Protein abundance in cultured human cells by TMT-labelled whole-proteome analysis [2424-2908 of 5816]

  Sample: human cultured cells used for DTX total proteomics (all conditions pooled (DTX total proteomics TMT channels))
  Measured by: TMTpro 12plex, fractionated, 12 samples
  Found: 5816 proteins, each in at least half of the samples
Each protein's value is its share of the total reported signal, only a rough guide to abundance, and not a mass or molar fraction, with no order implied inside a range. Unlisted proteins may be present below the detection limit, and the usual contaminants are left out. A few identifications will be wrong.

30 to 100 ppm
  AACS – Acetoacetyl-CoA synthetase
  AASS – Alpha-aminoadipic semialdehyde synthase, mitochondrial
  ABCC1 – Multidrug resistance-associated protein 1
  ABHD14B – Putative protein-lysine deacylase ABHD14B
  ABI1 – Abl interactor 1
  ACAA1 – 3-ketoacyl-CoA thiolase, peroxisomal
  ACOT9 – Acyl-coenzyme A thioesterase 9, mitochondrial
  ACOX1 – Peroxisomal acyl-coenzyme A oxidase 1
  ACTR10 – Actin-related protein 10
  ACTR8 – Actin-related protein 8
  ADK – Adenosine kinase
  ADPGK – ADP-dependent glucokinase
  ADPRS – ADP-ribosylhydrolase ARH3
  AIP – AH receptor-interacting protein
  AK3 – GTP:AMP phosphotransferase AK3, mitochondrial
  AK6 – Adenylate kinase isoenzyme 6
  AKAP8 – A-kinase anchor protein 8
  AKAP8L – A-kinase anchor protein 8-like
  AKT1S1 – Proline-rich AKT1 substrate 1
  ALDH16A1 – Aldehyde dehydrogenase family 16 member A1
  ALDH5A1 – Succinate-semialdehyde dehydrogenase, mitochondrial
  ALDH6A1 – Methylmalonate-semialdehyde/malonate-semialdehyde dehydrogenase [acylating], mitochondrial
  ALG5 – Dolichyl-phosphate beta-glucosyltransferase
  ALG6 – Dolichyl pyrophosphate Man9GlcNAc2 alpha-1,3-glucosyltransferase
  AMMECR1 – Nuclear protein AMMECR1
  ANKS1A – Ankyrin repeat and SAM domain-containing protein 1A
  AP3S1 – AP-3 complex subunit sigma-1
  APLP2 – Amyloid beta precursor like protein 2
  ARAF – Serine/threonine-protein kinase A-Raf
  ARF4 – ADP-ribosylation factor 4
  ARF5 – ADP-ribosylation factor 5
  ARFIP2 – Arfaptin-2
  ARGLU1 – Arginine and glutamate-rich protein 1
  ARL3 – ADP-ribosylation factor-like protein 3
  ARL6IP4 – ADP-ribosylation factor-like protein 6-interacting protein 4
  ARMCX3 – Armadillo repeat-containing X-linked protein 3
  ARMT1 – Damage-control phosphatase ARMT1
  ASF1B – Histone chaperone ASF1B
  ATAD1 – Outer mitochondrial transmembrane helix translocase
  ATAD5 – ATPase family AAA domain-containing protein 5
  ATG4B – Cysteine protease ATG4B
  ATL3 – Atlastin-3
  ATP2B4 – Plasma membrane calcium-transporting ATPase 4
  ATP5MG – ATP synthase F(0) complex subunit g, mitochondrial
  ATP5MK – ATP synthase F(0) complex subunit k, mitochondrial
  ATP6AP2 – Renin receptor
  ATP6V1F – V-type proton ATPase subunit F
  AURKB – Aurora kinase B
  BABAM2 – BRISC and BRCA1-A complex member 2
  BBS9 – Protein PTHB1
  BCAT1 – Branched-chain-amino-acid aminotransferase, cytosolic
  BCL7A – B-cell CLL/lymphoma 7 protein family member A
  BCS1L – Mitochondrial chaperone BCS1
  BLM – RecQ-like DNA helicase BLM
  BOD1L1 – Biorientation of chromosomes in cell division protein 1-like 1
  BPNT2 – Golgi-resident adenosine 3',5'-bisphosphate 3'-phosphatase
  BROX – BRO1 domain-containing protein BROX
  C19orf53 – Leydig cell tumor 10 kDa protein homolog
  C1orf122 – Uncharacterized protein C1orf122
  C9orf78 – Splicing factor C9orf78
  CA8 – Carbonic anhydrase-related protein
  CADM1 – Cell adhesion molecule 1
  CAMK2D – Calcium/calmodulin-dependent protein kinase type II subunit delta
  CASC3 – Protein CASC3
  CCDC117 – Coiled-coil domain-containing protein 117
  CCDC134 – Coiled-coil domain-containing protein 134
  CCDC22 – Coiled-coil domain-containing protein 22
  CCDC59 – Thyroid transcription factor 1-associated protein 26
  CD2BP2 – CD2 antigen cytoplasmic tail-binding protein 2
  CDC45 – Cell division control protein 45 homolog
  CDC7 – Cell division cycle 7-related protein kinase
  CDK2AP1/CDK2AP2 – Cyclin-dependent kinase 2-associated protein 1
  CDO1 – Cysteine dioxygenase type 1
  CENPV – Centromere protein V
  CERS2 – Ceramide synthase 2
  CFDP1 – Craniofacial development protein 1
  CHAMP1 – Chromosome alignment-maintaining phosphoprotein 1
  CHM – Rab proteins geranylgeranyltransferase component A 1
  CHMP1A – Charged multivesicular body protein 1a
  CIAO2B – Cytosolic iron-sulfur assembly component 2B
  CIZ1 – Cip1-interacting zinc finger protein
  CMBL – Carboxymethylenebutenolidase homolog
  CMSS1 – Protein CMSS1
  CNNM3 – Metal transporter CNNM3
  CNOT9 – CCR4-NOT transcription complex subunit 9
  COA7 – Cytochrome c oxidase assembly factor 7
  COASY – Bifunctional coenzyme A synthase
  COMMD9 – COMM domain-containing protein 9
  COPS7B – COP9 signalosome complex subunit 7b
  COQ5 – 2-methoxy-6-polyprenyl-1,4-benzoquinol methylase, mitochondrial
  COX7A2L – Cytochrome c oxidase subunit 7A2-like, mitochondrial
  CPVL – Probable serine carboxypeptidase CPVL
  CRK – Adapter molecule crk
  CSNK1D – Casein kinase I isoform delta
  CTCF – Transcriptional repressor CTCF
  CTDP1 – RNA polymerase II subunit A C-terminal domain phosphatase
  CTSA – Lysosomal protective protein
  CYB5R1 – NADH-cytochrome b5 reductase 1
  DAD1 – Dolichyl-diphosphooligosaccharide--protein glycosyltransferase subunit DAD1
  DBI – Acyl-CoA-binding protein
  DBT – Lipoamide acyltransferase component of branched-chain alpha-keto acid dehydrogenase complex, mitochondrial
  DCP1A – mRNA-decapping enzyme 1A
  DCPS – m7GpppX diphosphatase
  DCUN1D1 – DCN1-like protein 1
  DDAH1 – N(G),N(G)-dimethylarginine dimethylaminohydrolase 1
  DDRGK1 – DDRGK domain-containing protein 1
  DDX31 – ATP-dependent DNA helicase DDX31
  DDX55 – ATP-dependent RNA helicase DDX55
  DECR1 – 2,4-dienoyl-CoA reductase [(3E)-enoyl-CoA-producing], mitochondrial
  DIP2B – Disco-interacting protein 2 homolog B
  DLG1 – Disks large homolog 1
  DNAAF10 – Dynein axonemal assembly factor 10
  DNAJC13 – DnaJ homolog subfamily C member 13
  DOHH – Deoxyhypusine hydroxylase
  DPH2 – 2-(3-amino-3-carboxypropyl)histidine synthase subunit 2
  DPP9 – Dipeptidyl peptidase 9
  DR1 – Protein Dr1
  DSC2 – Desmocollin-2
  DSTN – Destrin
  DUS1L – tRNA-dihydrouridine(16/17) synthase [NAD(P)(+)]-like
  DYNLL2 – Dynein light chain 2, cytoplasmic
  EARS2 – Nondiscriminating glutamyl-tRNA synthetase EARS2, mitochondrial
  EEF1A2 – Elongation factor 1-alpha 2
  EEFSEC – Selenocysteine-specific elongation factor
  EFL1 – Elongation factor-like GTPase 1
  EGLN1 – Egl nine homolog 1
  EHMT2 – Histone-lysine N-methyltransferase EHMT2
  EIF2D – Eukaryotic translation initiation factor 2D
  EIF4E2 – Eukaryotic translation initiation factor 4E type 2
  EIF4ENIF1 – Eukaryotic translation initiation factor 4E transporter
  EIF4G3 – Eukaryotic translation initiation factor 4 gamma 3
  ELL – RNA polymerase II elongation factor ELL
  ELP3 – Elongator complex protein 3
  EMC2 – ER membrane protein complex subunit 2
  EMC3 – ER membrane protein complex subunit 3
  EMC7 – Endoplasmic reticulum membrane protein complex subunit 7
  EMC8 – ER membrane protein complex subunit 8
  EP400 – E1A-binding protein p400
  EPS15 – Epidermal growth factor receptor substrate 15
  ERGIC1 – Endoplasmic reticulum-Golgi intermediate compartment protein 1
  ERLIN2 – Erlin-2
  ERMP1 – Endoplasmic reticulum metallopeptidase 1
  ESS2 – Splicing factor ESS-2 homolog
  ETFDH – Electron transfer flavoprotein-ubiquinone oxidoreductase, mitochondrial
  EXD2 – Exonuclease 3'-5' domain-containing protein 2
  EXOC2 – Exocyst complex component 2
  EXOSC1 – Exosome complex component CSL4
  EXOSC8 – Exosome complex component RRP43
  EYA3 – Protein phosphatase EYA3
  EZH2 – Histone-lysine N-methyltransferase EZH2
  FAM98B – Protein FAM98B
  FAR1 – Fatty acyl-CoA reductase 1
  FASTKD2 – FAST kinase domain-containing protein 2, mitochondrial
  FASTKD5 – FAST kinase domain-containing protein 5, mitochondrial
  FDX1 – Adrenodoxin, mitochondrial
  FHOD1 – FH1/FH2 domain-containing protein 1
  FKBP15 – FK506-binding protein 15
  FKBP1A – Peptidyl-prolyl cis-trans isomerase FKBP1A
  FNTA – Protein farnesyltransferase/geranylgeranyltransferase type-1 subunit alpha
  FOXO3 – Forkhead box protein O3
  FTH1 – Ferritin heavy chain
  FUCA2 – Plasma alpha-L-fucosidase
  GABARAP – Gamma-aminobutyric acid receptor-associated protein
  GABPA – GA-binding protein alpha chain
  GAK – Cyclin-G-associated kinase
  GALK1 – Galactokinase
  GCC2 – GRIP and coiled-coil domain-containing protein 2
  GCDH – Glutaryl-CoA dehydrogenase, mitochondrial
  GCFC2 – Intron Large complex component GCFC2
  GCLC – Glutamate--cysteine ligase catalytic subunit
  GDPD1 – Lysophospholipase D GDPD1
  GET3 – ATPase GET3
  GHDC – GH3 domain-containing protein
  GINS1 – DNA replication complex GINS protein PSF1
  GLE1 – mRNA export factor GLE1
  GLYR1 – Cytokine-like nuclear factor N-PAC
  GMFB – Glia maturation factor beta
  GOSR1 – Golgi SNAP receptor complex member 1
  GPRIN1 – G protein-regulated inducer of neurite outgrowth 1
  GSTZ1 – Maleylacetoacetate isomerase
  GTF2B – Transcription initiation factor IIB
  HACL1 – 2-hydroxyacyl-CoA lyase 1
  HARS2 – Histidine--tRNA ligase, mitochondrial
  HAUS3 – HAUS augmin-like complex subunit 3
  HCCS – Holocytochrome c-type synthase
  HDHD5 – Haloacid dehalogenase-like hydrolase domain-containing 5
  HIP1 – Huntingtin-interacting protein 1
  HMG20A – High mobility group protein 20A
  HPF1 – Histone PARylation factor 1
  HSD17B11 – Estradiol 17-beta-dehydrogenase 11
  HSD17B7 – 3-keto-steroid reductase/17-beta-hydroxysteroid dehydrogenase 7
  HSP90AA4P – Putative heat shock protein HSP 90-alpha A4
  HSPA2 – Heat shock-related 70 kDa protein 2
  HSPA6 – Heat shock 70 kDa protein 6
  IDH3B – Isocitrate dehydrogenase [NAD] subunit beta, mitochondrial
  IKBIP – Inhibitor of nuclear factor kappa-B kinase-interacting protein
  IKBKG – NF-kappa-B essential modulator
  ILK – Scaffold protein ILK
  INTS1 – Integrator complex subunit 1
  INTS7 – Integrator complex subunit 7
  IPO8 – Importin-8
  IQGAP2 – Ras GTPase-activating-like protein IQGAP2
  IRGQ – Immunity-related GTPase family Q protein
  ITPA – Inosine triphosphate pyrophosphatase
  KIAA1671 – Uncharacterized protein KIAA1671
  KIF14 – Kinesin-like protein KIF14
  KIF20B – Kinesin-like protein KIF20B
  KMT2A – Histone-lysine N-methyltransferase 2A
  LMAN2L – VIP36-like protein
  LPCAT1 – Lysophosphatidylcholine acyltransferase 1
  LRCH3 – DISP complex protein LRCH3
  LSM14A – Protein LSM14 homolog A
  LSM14B – Protein LSM14 homolog B
  LSR – Lipolysis-stimulated lipoprotein receptor
  LSS – Lanosterol synthase
  LTN1 – E3 ubiquitin-protein ligase listerin
  LYPLAL1 – Lysophospholipase-like protein 1
  LZIC – Protein LZIC
  MAGEB2 – Melanoma-associated antigen B2
  MAGT1 – Dolichyl-diphosphooligosaccharide--protein glycosyltransferase subunit MAGT1
  MAP1LC3B2/MAP1LC3B – Microtubule-associated protein 1 light chain 3 beta 2
  MAP3K7 – Mitogen-activated protein kinase kinase kinase 7
  MARS2 – Methionine--tRNA ligase, mitochondrial
  MCAT – Malonyl-CoA-acyl carrier protein transacylase, mitochondrial
  MCM10 – Protein MCM10 homolog
  MEAF6 – Chromatin modification-related protein MEAF6
  MECP2 – Methyl-CpG-binding protein 2
  MED1 – Mediator of RNA polymerase II transcription subunit 1
  MED23 – Mediator of RNA polymerase II transcription subunit 23
  METAP1 – Methionine aminopeptidase 1
  MFN1 – Mitofusin-1
  MGAT2 – Alpha-1,6-mannosyl-glycoprotein 2-beta-N-acetylglucosaminyltransferase
  MICALL1 – MICAL-like protein 1
  MICOS13 – MICOS complex subunit MIC13
  MKLN1 – Muskelin
  MLEC – Malectin
  MMS19 – MMS19 nucleotide excision repair protein homolog
  MMTAG2 – Multiple myeloma tumor-associated protein 2
  MON2 – Protein MON2 homolog
  MPG – DNA-3-methyladenine glycosylase
  MPHOSPH6 – M-phase phosphoprotein 6
  MPP1 – 55 kDa erythrocyte membrane protein
  MRFAP1 – MORF4 family-associated protein 1
  MRPL10 – Large ribosomal subunit protein uL10m
  MRPL12 – Large ribosomal subunit protein bL12m
  MRPL13 – Large ribosomal subunit protein uL13m
  MRPL17 – Large ribosomal subunit protein bL17m
  MRPL18 – Large ribosomal subunit protein uL18m
  MRPL20 – Large ribosomal subunit protein bL20m
  MRPL46 – Large ribosomal subunit protein mL46
  MRPL57 – Large ribosomal subunit protein mL63
  MRPL9 – Large ribosomal subunit protein bL9m
  MRPS10 – Small ribosomal subunit protein uS10m
  MRPS12 – Small ribosomal subunit protein uS12m
  MRPS25 – Small ribosomal subunit protein mS25
  MRPS30 – Large ribosomal subunit protein mL65
  MRPS6 – Small ribosomal subunit protein bS6m
  MTAP – S-methyl-5'-thioadenosine phosphorylase
  MTARC1 – Mitochondrial amidoxime-reducing component 1
  MTMR1 – Phosphatidylinositol-3-phosphate phosphatase MTMR1
  MTPAP – Poly(A) RNA polymerase, mitochondrial
  MTX2 – Metaxin-2
  MYEF2 – Myelin expression factor 2
  MYH14 – Myosin-14
  MYO1E – Unconventional myosin-Ie
  NAF1 – H/ACA ribonucleoprotein complex non-core subunit NAF1
  NARS2 – Asparaginyl-tRNA synthetase
  NBN – Nibrin
  NCK1 – SH2/SH3 adapter protein NCK1
  NDUFA2 – NADH dehydrogenase [ubiquinone] 1 alpha subcomplex subunit 2
  NDUFAF2 – NADH dehydrogenase [ubiquinone] 1 alpha subcomplex assembly factor 2
  NDUFAF4 – NADH dehydrogenase [ubiquinone] 1 alpha subcomplex assembly factor 4
  NDUFB11 – NADH dehydrogenase [ubiquinone] 1 beta subcomplex subunit 11, mitochondrial
  NDUFB3 – NADH dehydrogenase [ubiquinone] 1 beta subcomplex subunit 3
  NDUFB4 – NADH dehydrogenase [ubiquinone] 1 beta subcomplex subunit 4
  NDUFB5 – NADH dehydrogenase [ubiquinone] 1 beta subcomplex subunit 5, mitochondrial
  NDUFC2/NDUFC2-KCTD14 – NADH dehydrogenase [ubiquinone] 1 subunit C2
  NDUFS8 – NADH dehydrogenase [ubiquinone] iron-sulfur protein 8, mitochondrial
  NELFE – Negative elongation factor E
  NF1 – Neurofibromin
  NFRKB – Nuclear factor related to kappa-B-binding protein
  NFU1 – NFU1 iron-sulfur cluster scaffold homolog, mitochondrial
  NHERF2 – Na(+)/H(+) exchange regulatory cofactor NHE-RF2
  NIF3L1 – NIF3-like protein 1
  NLE1 – Notchless protein homolog 1
  NOL12 – Nucleolar protein 12
  NSD1 – Histone-lysine N-methyltransferase, H3 lysine-36 specific
  NT5C3A – Cytosolic 5'-nucleotidase 3A
  NT5DC2 – 5'-nucleotidase domain-containing protein 2
  NT5DC3 – 5'-nucleotidase domain-containing protein 3
  NTHL1 – Endonuclease III-like protein 1
  NTPCR – Cancer-related nucleoside-triphosphatase
  NUB1 – NEDD8 ultimate buster 1
  NUCB1 – Nucleobindin-1
  NUDCD2 – NudC domain-containing protein 2
  NUDT16L1 – Tudor-interacting repair regulator protein
  NUP43 – Nucleoporin Nup43
  OCLN – Occludin
  OCRL – Inositol polyphosphate 5-phosphatase OCRL
  OGA – Protein O-GlcNAcase
  ORC3 – Origin recognition complex subunit 3
  ORC5 – Origin recognition complex subunit 5
  OSBPL9 – Oxysterol-binding protein-related protein 9
  OTULIN – Ubiquitin thioesterase otulin
  PACSIN3 – Protein kinase C and casein kinase substrate in neurons protein 3
  PAIP1 – Polyadenylate-binding protein-interacting protein 1
  PAK4 – Serine/threonine-protein kinase PAK 4
  PALLD – Palladin
  PAM16 – Mitochondrial import inner membrane translocase subunit TIM16
  PAPSS1 – Bifunctional 3'-phosphoadenosine 5'-phosphosulfate synthase 1
  PCYT1A – Choline-phosphate cytidylyltransferase A
  PDCD4 – Programmed cell death protein 4
  PEPD – Xaa-Pro dipeptidase
  PHACTR4 – Phosphatase and actin regulator 4
  PHAX – Phosphorylated adapter RNA export protein
  PI4KB – Phosphatidylinositol 4-kinase beta
  PICALM – Phosphatidylinositol-binding clathrin assembly protein
  PIP4K2C – Phosphatidylinositol 5-phosphate 4-kinase type-2 gamma
  PITHD1 – PITH domain-containing protein 1
  PKN1 – Serine/threonine-protein kinase N1
  PKP2 – Plakophilin-2
  PLD3 – 5'-3' exonuclease PLD3
  PLOD2 – Procollagen-lysine,2-oxoglutarate 5-dioxygenase 2
  PLPBP – Pyridoxal phosphate homeostasis protein
  PLS1 – Plastin-1
  PMVK – Phosphomevalonate kinase
  PNISR – Arginine/serine-rich protein PNISR
  PODXL – Podocalyxin
  POGLUT2 – Protein O-glucosyltransferase 2
  POLD2 – DNA polymerase delta subunit 2
  POLE2 – DNA polymerase epsilon subunit 2
  POLR3E – DNA-directed RNA polymerase III subunit RPC5
  POM121C/POM121 – Nuclear envelope pore membrane protein POM 121C
  PPIE – Peptidyl-prolyl cis-trans isomerase E
  PPM1B – Protein phosphatase 1B
  PPP2R5D – Serine/threonine-protein phosphatase 2A 56 kDa regulatory subunit delta isoform
  PPP4C – Serine/threonine-protein phosphatase 4 catalytic subunit
  PREB – Guanine nucleotide-exchange factor SEC12
  PRIM1 – DNA primase small subunit
  PRKAA2 – 5'-AMP-activated protein kinase catalytic subunit alpha-2
  PRKAG1 – 5'-AMP-activated protein kinase subunit gamma-1
  PRKCD – Protein kinase C delta type
  PRKCI – Protein kinase C iota type
  PRRC1 – Protein PRRC1
  PSMD5 – 26S proteasome non-ATPase regulatory subunit 5
  PSME1 – Proteasome activator complex subunit 1
  PTBP2 – Polypyrimidine tract-binding protein 2
  PTBP3 – Polypyrimidine tract-binding protein 3
  PTDSS1 – Phosphatidylserine synthase 1
  PTOV1 – Prostate tumor-overexpressed gene 1 protein
  PTPN23 – Tyrosine-protein phosphatase non-receptor type 23
  PVR – Poliovirus receptor
  RAB13 – Ras-related protein Rab-13
  RAB4A – Ras-related protein Rab-4A
  RAB5A – Ras-related protein Rab-5A
  RABEP1 – Rab GTPase-binding effector protein 1
  RABGAP1 – Rab GTPase-activating protein 1
  RAD1 – Cell cycle checkpoint protein RAD1
  RANBP9 – Ran-binding protein 9
  RBFOX2/RBFOX1 – RNA binding protein fox-1 homolog 2
  RBM33 – RNA-binding protein 33
  RBX1 – E3 ubiquitin-protein ligase RBX1
  RCC1L – RCC1-like G exchanging factor-like protein
  RECQL5 – ATP-dependent DNA helicase Q5
  RELA – Transcription factor p65
  RNASEH2B – Ribonuclease H2 subunit B
  RNF113A – E3 ubiquitin-protein ligase RNF113A
  RNF2 – E3 ubiquitin-protein ligase RING2
  RPP30 – Ribonuclease P protein subunit p30
  RPS19BP1 – Active regulator of SIRT1
  RPTOR – Regulatory-associated protein of mTOR
  RRP8 – Ribosomal RNA-processing protein 8
  RSBN1L – Lysine-specific demethylase RSBN1L
  RTCA – RNA 3'-terminal phosphate cyclase
  RTKN – Rhotekin
  RTN1 – Reticulon-1
  SAAL1 – Protein SAAL1
  SAP30BP – SAP30-binding protein
  SCO1 – Protein SCO1 homolog, mitochondrial
  SCO2 – Protein SCO2 homolog, mitochondrial
  SCRN1 – Secernin-1
  SEC24D – Protein transport protein Sec24D
  SEPHS1 – Selenide, water dikinase 1
  SERF2 – Small EDRK-rich factor 2
  SERINC1 – Serine incorporator 1
  SESN2 – Sestrin-2
  SF3B4 – Splicing factor 3B subunit 4
  SH3BGRL3 – SH3 domain-binding glutamic acid-rich-like protein 3
  SHTN1 – Shootin-1
  SKIC2 – Superkiller complex protein 2
  SKP2 – S-phase kinase-associated protein 2
  SLC25A12 – Electrogenic aspartate/glutamate antiporter SLC25A12, mitochondrial
  SLC25A22/SLC25A18 – Mitochondrial glutamate carrier 1
  SLC29A1 – Equilibrative nucleoside transporter 1
  SLC38A1 – Sodium-coupled neutral amino acid symporter 1
  SLMAP – Sarcolemmal membrane-associated protein
  SMAD4 – Mothers against decapentaplegic homolog 4
  SMARCA1 – SWI/SNF-related matrix-associated actin-dependent regulator of chromatin subfamily A member 1
  SMARCAD1 – SWI/SNF-related matrix-associated actin-dependent regulator of chromatin subfamily A containing DEAD/H box 1
  SMARCD1 – SWI/SNF-related matrix-associated actin-dependent regulator of chromatin subfamily D member 1
  SMC5 – Structural maintenance of chromosomes protein 5
  SMC6 – Structural maintenance of chromosomes protein 6
  SMN1 – Survival motor neuron protein
  SNTB2 – Beta-2-syntrophin
  SNX1 – Sorting nexin-1
  SOAT1 – Sterol O-acyltransferase 1
  SPAG7 – Sperm-associated antigen 7
  SPC24 – Kinetochore protein Spc24
  SPTY2D1 – Protein SPT2 homolog
  SQSTM1 – Sequestosome-1
  SRA1 – Steroid receptor RNA activator 1
  SRPK2 – SRSF protein kinase 2
  SSR3 – Translocon-associated protein subunit gamma
  STAMBP – STAM-binding protein
  STARD7 – StAR-related lipid transfer protein 7, mitochondrial
  STAT3 – Signal transducer and activator of transcription 3
  STK10 – Serine/threonine-protein kinase 10
  STX18 – Syntaxin-18
  STX5 – Syntaxin-5
  SURF2 – Surfeit locus protein 2
  SURF4 – Surfeit locus protein 4
  SZRD1 – SUZ RNA-binding domain-containing
  TAOK1 – Serine/threonine-protein kinase TAO1
  TARS2 – Threonine--tRNA ligase, mitochondrial
  TASOR2 – Protein TASOR 2
  TBC1D10B – TBC1 domain family member 10B
  TBC1D13 – TBC1 domain family member 13
  TCF25 – Ribosome quality control complex subunit TCF25
  TERF2 – Telomeric repeat-binding factor 2
  TEX264 – Testis-expressed protein 264
  TFB2M – Dimethyladenosine transferase 2, mitochondrial
  TIMM17B – Mitochondrial import inner membrane translocase subunit Tim17-B
  TK1 – Thymidine kinase, cytosolic
  TKFC – Triokinase/FMN cyclase
  TM9SF4 – Transmembrane 9 superfamily member 4
  TMED2 – Transmembrane emp24 domain-containing protein 2
  TMED7 – Transmembrane emp24 domain-containing protein 7
  TOMM20 – Mitochondrial import receptor subunit TOM20 homolog
  TP53RK – EKC/KEOPS complex subunit TP53RK
  TPM1 – Tropomyosin alpha-1 chain
  TRAM1 – Translocating chain-associated membrane protein 1
  TRAPPC8 – Trafficking protein particle complex subunit 8
  TRMT1L – tRNA (guanine(27)-N(2))-dimethyltransferase
  TRMT6 – tRNA (adenine(58)-N(1))-methyltransferase non-catalytic subunit TRM6
  TRUB1 – Pseudouridylate synthase TRUB1
  TSPAN3 – Tetraspanin-3
  TTC27 – Tetratricopeptide repeat protein 27
  TUBB6 – Tubulin beta-6 chain
  TXNDC12 – Thioredoxin domain-containing protein 12
  TXNDC9 – Thioredoxin domain-containing protein 9
  TXNRD2 – Thioredoxin reductase 2, mitochondrial
  UBA3 – NEDD8-activating enzyme E1 catalytic subunit
  UBAC2 – Ubiquitin-associated domain-containing protein 2
  UBE2D3/UBE2D2 – Ubiquitin-conjugating enzyme E2 D3
  UBE2Q1 – Ubiquitin-conjugating enzyme E2 Q1
  UBE2T – Ubiquitin-conjugating enzyme E2 T
  UBE4B – Ubiquitin conjugation factor E4 B
  UBL4A – Ubiquitin-like protein 4A
  UBR7 – Putative E3 ubiquitin-protein ligase UBR7
  UBXN4 – UBX domain-containing protein 4
  UBXN7 – UBX domain-containing protein 7
  UQCR10 – Cytochrome b-c1 complex subunit 9
  USP33 – Ubiquitin carboxyl-terminal hydrolase 33
  VPS29 – Vacuolar protein sorting-associated protein 29
  WARS2 – Tryptophan--tRNA ligase, mitochondrial
  WASH3P/WASH2P/WASHC1 – Putative WAS protein family homolog 3
  WBP2 – WW domain-binding protein 2
  WDR11 – WD repeat-containing protein 11
  WDR4 – tRNA (guanine-N(7)-)-methyltransferase non-catalytic subunit WDR4
  WDR74 – WD repeat-containing protein 74
  XIAP – E3 ubiquitin-protein ligase XIAP
  XPO6 – Exportin-6
  XRCC4 – DNA repair protein XRCC4
  XXYLT1 – Xyloside xylosyltransferase 1
  YEATS4 – YEATS domain-containing protein 4
  YIPF4 – Protein YIPF4
  YKT6 – Synaptobrevin homolog YKT6
  YY1 – Transcriptional repressor protein YY1
  ZBTB10 – Zinc finger and BTB domain-containing protein 10
  ZC3H7A – Zinc finger CCCH domain-containing protein 7A
  ZCCHC3 – Zinc finger CCHC domain-containing protein 3
  ZFYVE16 – Zinc finger FYVE domain-containing protein 16
  ZMYND8 – MYND-type zinc finger-containing chromatin reader ZMYND8
  ZNF106 – Zinc finger protein 106
  ZWINT – Outer kinetochore KNL1 complex subunit ZWINT